Title: Secreted esterase (SCO3053) in Streptomyces coelicolor

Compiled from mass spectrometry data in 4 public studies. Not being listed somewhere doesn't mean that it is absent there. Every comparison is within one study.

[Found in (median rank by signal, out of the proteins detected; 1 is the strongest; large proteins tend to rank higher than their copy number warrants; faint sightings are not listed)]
cultured cells  #860 of 2000 (3 studies, 800 to 1200)

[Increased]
65 h vs 33 h after inoculation (after vs before phosphate depletion) — mycelium of Streptomyces coelicolor M1152 from batch fermentations — 3.1× (n=3)
strain 9H1A vs wild type — Streptomyces coelicolor colonies grown on SFM agar — 1.5× (n=3)

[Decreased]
strain 2H1A vs wild type — Streptomyces coelicolor colonies grown on SFM agar — 1.7× (n=3)